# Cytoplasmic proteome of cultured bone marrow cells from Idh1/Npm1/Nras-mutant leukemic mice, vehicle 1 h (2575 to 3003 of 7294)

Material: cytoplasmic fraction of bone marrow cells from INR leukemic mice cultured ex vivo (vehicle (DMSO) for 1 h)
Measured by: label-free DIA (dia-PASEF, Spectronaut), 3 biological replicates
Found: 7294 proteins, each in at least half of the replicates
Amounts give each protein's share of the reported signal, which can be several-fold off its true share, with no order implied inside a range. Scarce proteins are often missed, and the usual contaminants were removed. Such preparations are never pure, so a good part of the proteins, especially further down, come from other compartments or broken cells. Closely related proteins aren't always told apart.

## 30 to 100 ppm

| symbol | usual location |
| --- | --- |
| Aak1 | cell membrane and membrane |
| Abhd5 | cytoplasm and lipid droplet |
| Abi3 | cytoplasm |
| Acp6 | mitochondrion |
| Acsl4 | mitochondrion and peroxisome |
| Acss2 | cytoplasm and cytosol |
| Actr10 | cytoplasm and cytoskeleton |
| Adissp | secreted |
| Agap2 | cytoplasm and nucleus |
| Ahsa2 |  |
| Aim2 | cytoplasm and inflammasome |
| Akr1e2 | cytoplasm |
| Akt2 | cytoplasm and nucleus |
| Aldh7a1 | cytoplasm and cytosol |
| Alkbh5 | nucleus |
| Anapc1 |  |
| Anapc5 | nucleus and cytoplasm |
| Ankrd52 |  |
| Ankzf1 | cytoplasm |
| App | cell membrane and membrane |
| Araf |  |
| Arb2a | nucleus and cytoplasm |
| Arfgef2 | cytoplasm and membrane |
| Arhgef18 | cytoplasm and cytoskeleton |
| Arhgef37 |  |
| Arih2 | nucleus and cytoplasm |
| Arl1 | Golgi and membrane |
| Arl11 |  |
| Arpc1a | cytoplasm and cytoskeleton |
| Asb6 | cytoplasm |
| Ascc2 | nucleus |
| Ash2l | nucleus |
| Ate1 | nucleus and cytoplasm |
| Atg12 | cytoplasm and preautophagosomal structure membrane |
| Atg4b | cytoplasm and cytosol |
| Atp1a3 | cell membrane |
| Atp6v0d1 | membrane and lysosome |
| Atp9b | Golgi |
| Atxn2 | cytoplasm |
| Bacc1 | nucleus |
| Bag5 |  |
| Bcas3 | nucleus and cytoplasm |
| Bcl7c |  |
| Becn1 | cytoplasm and Golgi |
| Bicd2 | Golgi and cytoplasm |
| Bloc1s1 | mitochondrion and cytoplasm |
| Bloc1s5 |  |
| Borcs5 | lysosome |
| Brix1 | nucleus and nucleolus |
| Camsap1 | cytoplasm and cytoskeleton |
| Carnmt1 | cytoplasm and cytosol |
| Casp9 |  |
| Ccdc12 |  |
| Ccdc93 | early endosome |
| Ccna2 | nucleus and cytoplasm |
| Ccnk | nucleus |
| Cdc123 | cytoplasm |
| Cdc16 |  |
| Cdk5 | nucleus and cytoplasm |
| Cdk8 | nucleus |
| Cdkn1b | nucleus and cytoplasm |
| Celf1 | nucleus and cytoplasm |
| Cenpv | chromosome and centromere |
| Cfap36 | nucleus and cytoplasm |
| Cfap54 | cytoplasm and cytoskeleton |
| Chd8 | nucleus |
| Chkb |  |
| Chmp5 | cytoplasm and cytosol |
| Ckap4 | endoplasmic reticulum and cell membrane |
| Clip2 | cytoplasm and cytoskeleton |
| Cnot6l | cytoplasm and nucleus |
| Cnot8 | cytoplasm and nucleus |
| Cnpy2 | endoplasmic reticulum |
| Cog2 | Golgi |
| Cog3 | Golgi |
| Cog4 | cytoplasm and cytosol |
| Cog6 | Golgi |
| Cpq | endoplasmic reticulum and Golgi |
| Ctr9 | nucleus |
| Ctu1 | cytoplasm |
| Cwc27 | nucleus |
| Cyb5r4 | endoplasmic reticulum |
| D8Ertd738e |  |
| Dbr1 | nucleus |
| Dcp1a | cytoplasm and p-body |
| Dctd |  |
| Ddost | endoplasmic reticulum |
| Ddx47 | nucleus and nucleolus |
| Dennd10 | late endosome |
| Deptor | lysosome |
| Dgcr8 | nucleus and nucleolus |
| Dlgap4 | membrane |
| Dlgap5 | nucleus and cytoplasm |
| Dnaaf5 | cytoplasm and cytoplasmic granule |
| Dnajc24 | cytoplasm and cytoskeleton |
| Dnmt3a | nucleus and chromosome |
| Dnttip2 | nucleus and nucleolus |
| Dph1 | nucleus and cytoplasm |
| Dph7 |  |
| Dpp4 | secreted and cell membrane |
| Dpp8 | cytoplasm |
| Dtx3l | cytoplasm and nucleus |
| Dusp23 | cytoplasm and cytosol |
| Dxo | nucleus |
| Echdc1 | cytoplasm and cytosol |
| Eci1 | mitochondrion |
| Edc3 | cytoplasm and p-body |
| Eef1akmt4 |  |
| Eif2d | cytoplasm |
| Eif4e2 | cytoplasm and p-body |
| Eif4e3 |  |
| Emg1 | nucleus and nucleolus |
| Engase | cytoplasm and cytosol |
| Epb41l2 | cytoplasm and cytoskeleton |
| Eps15l1 | cell membrane and nucleus |
| Ero1a | endoplasmic reticulum and Golgi |
| Esf1 | nucleus and nucleolus |
| Esyt1 | endoplasmic reticulum and cell membrane |
| Exoc1 | midbody and midbody ring |
| Exoc7 | cytoplasm and cytosol |
| Exosc1 | nucleus and nucleolus |
| Fam114a2 |  |
| Fbh1 | nucleus and chromosome |
| Fbxl8 |  |
| Fbxo33 |  |
| Fgd2 | cytoplasm and nucleus |
| Fhl3 | nucleus and cytoplasm |
| Fig4 | endosome membrane |
| Fntb |  |
| Foxk2 | nucleus and cytoplasm |
| Foxp1 | nucleus |
| FRRS1 | membrane |
| Fuca1 | lysosome |
| Fxr2 | cytoplasm and cytoplasmic ribonucleoprotein granule |
| Gaa | lysosome |
| Gabarap | cytoplasmic vesicle and autophagosome membrane |
| Gale |  |
| Gamt | cell projection and microvillus |
| Gba1 | lysosome |
| Gemin7 | nucleus and nucleoplasm |
| Ggct |  |
| Gins1 | nucleus and chromosome |
| Gins4 | nucleus and chromosome |
| Gipc1 | cytoplasm and membrane |
| Glipr2 | Golgi |
| Gmeb2 | nucleus and cytoplasm |
| Gnl2 | nucleus and nucleolus |
| Gpatch11 | chromosome and centromere |
| Gpcpd1 | cytoplasm and cytosol |
| Gpsm3 | cytoplasm |
| Gripap1 | early endosome membrane and recycling endosome membrane |
| Grpel1 | mitochondrion |
| Gsk3b | cytoplasm and nucleus |
| Gsta4 | cytoplasm |
| Gstz1 | cytoplasm |
| Gtf2a1 | nucleus |
| Gtf2e2 | nucleus |
| Gtf3c5 | nucleus |
| Hagh | mitochondrion and cytoplasm |
| Haus5 | cytoplasm and cytoskeleton |
| Hbs1l | cytoplasm |
| Hdac4 | nucleus and cytoplasm |
| Hdac6 | cytoplasm and cytoskeleton |
| Heatr6 |  |
| Hells | nucleus |
| Hemk2 | nucleus |
| Hmgn5 | nucleus |
| Hps5 | cytoplasm and cytosol |
| Htatip2 | cytoplasm |
| Iars2 | mitochondrion |
| Ifi211 | nucleus |
| Impact | cytoplasm |
| Inf2 | cytoplasm and perinuclear region |
| Inpp4a | early endosome membrane and recycling endosome membrane |
| Inppl1 | cytoplasm and cytosol |
| Ipo11 | cytoplasm and nucleus |
| Iqsec1 | cytoplasm and nucleus |
| Irak2 |  |
| Irf2bp1 | nucleus |
| Irf2bpl | nucleus |
| Isy1 | nucleus |
| Itsn2 | cytoplasm |
| Kat7 | nucleus and chromosome |
| Kcmf1 | cytoplasm and late endosome |
| Kctd1 | nucleus |
| Kdm2a | nucleus and nucleoplasm |
| Kif1b | cytoplasm and cytoskeleton |
| Kif2c | cytoplasm and cytoskeleton |
| Kif4 | nucleus and chromosome |
| Kti12 |  |
| Lamtor3 | late endosome membrane |
| Las1l | nucleus and nucleolus |
| Lgmn | lysosome |
| Lig3 | nucleus |
| Lima1 | cytoplasm and cell junction |
| Lin7c | cell membrane and basolateral cell membrane |
| Llph | nucleus and nucleolus |
| Lmnb2 | nucleus |
| Lrba | cell membrane and endoplasmic reticulum |
| Lrch1 | cytoplasm |
| Lrrc57 | membrane |
| Lrrfip2 |  |
| Ly6c2 | cell membrane |
| Map3k3 |  |
| Matk | cytoplasm and membrane |
| Mbp | myelin membrane and cytoplasm |
| Mettl13 | cytoplasm and nucleus |
| Mios | lysosome |
| Mis12 | chromosome and centromere |
| Mkln1 | cytoplasm and cytosol |
| Mndal | nucleus |
| Mon2 | early endosome membrane |
| Morc3 | nucleus and nucleoplasm |
| Mpi | cytoplasm |
| Mtmr1 | cell membrane and cytoplasm |
| Mtmr9 | cytoplasm and cell projection |
| Mtor | lysosome and endoplasmic reticulum |
| Mycbp2 | nucleus and cell projection |
| Myh1 | cytoplasm and myofibril |
| Myl11 |  |
| Myl6b |  |
| Naa20 | cytoplasm and nucleus |
| Naa35 | cytoplasm |
| Naip2 |  |
| Naip5 |  |
| Nanp |  |
| Ncbp2 | nucleus and cytoplasm |
| Nckipsd | nucleus |
| Ncor1 | nucleus |
| Ndrg3 |  |
| Necap1 | cytoplasmic vesicle and clathrin-coated vesicle membrane |
| Nedd4l | cytoplasm and Golgi |
| Nfatc2 | cytoplasm and nucleus |
| Nfkbia | cytoplasm and nucleus |
| Nlrp1a | cytoplasm and cytosol |
| Nop9 |  |
| Nt5c3a | cytoplasm |
| Ntmt1 | nucleus |
| Ntpcr |  |
| Nudcd3 |  |
| Nudt2 |  |
| Numb | cell membrane and endosome membrane |
| Nup107 | nucleus and nuclear pore complex |
| Nup214 | nucleus and nuclear pore complex |
| Nup54 | nucleus and nuclear pore complex |
| Nxn | cytoplasm and cytosol |
| Ogdh | mitochondrion and nucleus |
| Osbpl2 | cytoplasm and cytosol |
| Oxct1 | mitochondrion |
| Paf1 | nucleus |
| Pafah2 | cytoplasm and membrane |
| Paip1 | cytoplasm |
| Pan2 | cytoplasm and p-body |
| Pan3 | cytoplasm and p-body |
| Pank1 | nucleus and nucleolus |
| Parp14 | nucleus and cytoplasm |
| Parp2 | nucleus and chromosome |
| Parp9 | cytoplasm and cytosol |
| Patl1 | cytoplasm and p-body |
| Pcf11 | nucleus |
| Pcmtd1 | cytoplasm and membrane |
| Pdcd2 | nucleus |
| Pdxp | cytoplasm and cytosol |
| Pelo | cytoplasm |
| Pex5 | cytoplasm and cytosol |
| Pfkm | cytoplasm and cell projection |
| Phf6 | nucleus and nucleolus |
| Phkb | cell membrane |
| Pih1d1 | nucleus |
| Pip4k2b | endoplasmic reticulum and cell membrane |
| Plcb2 |  |
| Plk1 | nucleus and chromosome |
| Pnn | nucleus and cell junction |
| Polr1a | nucleus and nucleolus |
| Polr2d | nucleus |
| Polr2g | nucleus |
| Pomp | cytoplasm and cytosol |
| Ppcs |  |
| Ppm1h | nucleus and cytoplasm |
| Ppp1r2 |  |
| Ppp4r3b | cytoplasm and cytoskeleton |
| Prdx4 | cytoplasm and endoplasmic reticulum |
| Prkar2a | cytoplasm and cell membrane |
| Prkcb | cytoplasm and nucleus |
| Psmb5 | cytoplasm and nucleus |
| Ptp4a2 | cell membrane and early endosome |
| Ptpn1 | endoplasmic reticulum |
| Pum1 | cytoplasm and p-body |
| Pum3 | nucleus and nucleolus |
| Q6PIU9 |  |
| Q91V76 | nucleus and cytoplasm |
| Qrich1 | nucleus and cytoplasm |
| Qtrt2 | cytoplasm and mitochondrion |
| Rab31 | early endosome and Golgi |
| Rab3gap1 | cytoplasm and endoplasmic reticulum |
| Rab3gap2 | cytoplasm and endoplasmic reticulum |
| Rab43 | cytoplasmic vesicle and phagosome |
| Rab44 | cell membrane |
| Rab5b | cell membrane and early endosome membrane |
| Rabgap1 | cytoplasm and cytosol |
| Rad21 | nucleus and chromosome |
| Ralb | cell membrane and midbody |
| Ranbp10 | cytoplasm and nucleus |
| Rbck1 |  |
| Rbm26 |  |
| Rbm4 | nucleus and nucleolus |
| Rcor1 | nucleus |
| Recql | nucleus |
| Reps1 | membrane and clathrin-coated pit |
| Rex1bd |  |
| Rfk | cytoplasm |
| Rida | cytoplasm and nucleus |
| Rigi | cytoplasm and cell projection |
| Riok3 | cytoplasm |
| Rnasel | cytoplasm and mitochondrion |
| Rnaset2a/Rnaset2b | secreted and lysosome |
| Rnf14 | cytoplasm and nucleus |
| Rnf25 | cytoplasm |
| Rnf31 | cytoplasm |
| Rpl39 | cytoplasm |
| Rpl7l1 |  |
| Rpp25l | nucleus |
| Rpp40 | nucleus and nucleolus |
| Rpusd2 |  |
| Rrp1 | nucleus and nucleolus |
| Runx1 | nucleus |
| Rxrb | nucleus and cytoplasm |
| Safb | nucleus |
| Scaf4 | nucleus |
| Scaf8 | nucleus |
| Scpep1 | secreted |
| Scrn2 |  |
| Sdhb | mitochondrion |
| Serpinb6 | cytoplasm |
| Sfswap | nucleus |
| Sgk3 | cytoplasmic vesicle and early endosome |
| Sh2b2 | cytoplasm and cell membrane |
| Sik3 | cytoplasm |
| Sirt1 | nucleus and pml body |
| Slbp | cytoplasm and nucleus |
| Slfn9 | cytoplasm |
| Slx9 | nucleus and nucleolus |
| Smad1 | cytoplasm and nucleus |
| Smarca2 | nucleus |
| Smg8 |  |
| Smyd3 | cytoplasm and nucleus |
| Snapin | membrane and cytoplasm |
| Snx10 | cytoplasm and endosome membrane |
| Spg21 | cytoplasm |
| Srek1 | nucleus |
| Srgap2 | cell membrane and cell projection |
| Stam2 | cytoplasm and early endosome membrane |
| Stard4 |  |
| Stard5 |  |
| Stfa3 | cytoplasm |
| Strn3 | cytoplasm and membrane |
| Sult1a1 | cytoplasm |
| Sumo2 | nucleus and pml body |
| Surf6 | nucleus and nucleoplasm |
| Syf2 | nucleus |
| Tab1 | cytoplasm and cytosol |
| Tacc3 | cytoplasm and cytoskeleton |
| Tarbp1 |  |
| Tbc1d1 | nucleus |
| Tbc1d9b | membrane |
| Tbk1 | cytoplasm |
| Tbl3 | nucleus and nucleolus |
| Tbpl1 | cytoplasm and nucleus |
| Tdrd3 | cytoplasm and nucleus |
| Tfeb | nucleus and cytoplasm |
| Thg1l | cytoplasm and mitochondrion |
| Tiam1 | cell junction and cell membrane |
| Tifab |  |
| Tle3 | nucleus |
| Tnpo2 | cytoplasm and nucleus |
| Tnrc6b | cytoplasm and p-body |
| Top2a | cytoplasm and nucleus |
| Top3b |  |
| Tp53bp1 | nucleus and chromosome |
| Traf3ip3 | cell membrane and Golgi |
| Trappc11 | Golgi |
| Trappc6a | Golgi and endoplasmic reticulum |
| Trappc6b | Golgi and endoplasmic reticulum |
| Trim16 | cytoplasm |
| Trim56 | cytoplasm |
| Trim65 | cytoplasm |
| Trir |  |
| Trmt1 | mitochondrion and nucleus |
| Trmt61a | nucleus |
| Tsr2 |  |
| Tut7 | cytoplasm |
| Txlna |  |
| Txndc12 | endoplasmic reticulum |
| Ubash3a | cytoplasm and nucleus |
| Ube2d2 |  |
| Ube2o | cytoplasm and nucleus |
| Ube2s |  |
| Ube3c |  |
| Ubr2 | nucleus and chromosome |
| Uckl1 | cytoplasm and nucleus |
| Upf2 | cytoplasm and perinuclear region |
| Uri1 | nucleus and cytoplasm |
| Usp19 | endoplasmic reticulum |
| Usp48 | cytoplasm and nucleus |
| Uxt | cytoplasm and nucleus |
| Vps11 | late endosome membrane and lysosome |
| Vps33a | cytoplasmic vesicle and late endosome membrane |
| Vps33b | late endosome membrane and lysosome |
| Vps51 | Golgi and recycling endosome |
| Vps53 | Golgi and endosome membrane |
| Wapl | nucleus and chromosome |
| Washc4 | early endosome |
| Wdr11 | cytoplasm and cytoskeleton |
| Wdr13 | nucleus |
| Wdr4 | nucleus and chromosome |
| Wdr44 | cytoplasm and cytosol |
| Wdr48 | nucleus and cytoplasm |
| Wdr81 | early endosome membrane and late endosome membrane |
| Wtap | nucleus and nucleoplasm |
| Xpc | nucleus and chromosome |
| Xpo6 | nucleus and cytoplasm |
| Zbp1 | cytoplasm and nucleus |
| Zc3h18 | nucleus |
| Znf24 | nucleus |
| Znf593 | nucleus and nucleolus |
| Znfx1 | mitochondrion and cytoplasm |
| Znhit2 |  |
| Zw10 | cytoplasm and endoplasmic reticulum |
| Zzef1 |  |